Bos taurus SCRN1 (Secernin-1)

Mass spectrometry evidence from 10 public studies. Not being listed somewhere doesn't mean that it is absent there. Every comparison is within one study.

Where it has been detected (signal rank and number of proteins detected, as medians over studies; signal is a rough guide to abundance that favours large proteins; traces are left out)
- vitreous humor | rank 130 of 1200 (1 study)
- cerebral cortex | rank 160 of 1200 (1 study)
- arcuate nucleus | rank 420 of 4300 (1 study)
- anterior pituitary | rank 910 of 3800 (1 study)
- kidney | rank 1500 of 5200 (1 study)
- granulosa cells | rank 1500 of 4100 (1 study)
- submandibular gland | rank 1600 of 3100 (1 study)
- testis | rank 1900 of 4400 (1 study)

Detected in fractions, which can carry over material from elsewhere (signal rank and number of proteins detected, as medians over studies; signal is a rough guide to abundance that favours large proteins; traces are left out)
- lens cortex, soluble fraction | rank 140 of 710 (1 study)
- rod outer segments, membranes | rank 690 of 2900 (1 study)

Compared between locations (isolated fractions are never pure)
- insoluble fraction of lens cortex fiber cells from bovine lenses; outer cortex region 1 vs outer cortex region 2: 1.7× lower (n=4)
- insoluble fraction of lens cortex fiber cells from bovine lenses; outer cortex region 2 vs inner cortex: 1.9× lower (n=4)